**DUF4780 domain-containing protein (5568303), Aedes aegypti**

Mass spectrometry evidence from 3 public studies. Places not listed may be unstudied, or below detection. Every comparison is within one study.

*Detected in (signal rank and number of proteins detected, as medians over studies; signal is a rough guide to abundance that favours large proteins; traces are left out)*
testis (Aedes aegypti with Wolbachia pipientis); no. 290 of 2400 (1 study)
midgut; no. 450 of 2900 (1 study)
Aag-2 cells (Aedes aegypti with Chikungunya virus); no. 320 of 1300 (1 study)
Aag-2 cells; no. 340 of 1400 (1 study)

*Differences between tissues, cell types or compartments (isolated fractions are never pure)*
early embryo vs testis [Aedes aegypti]: quantified only in testis (n=3)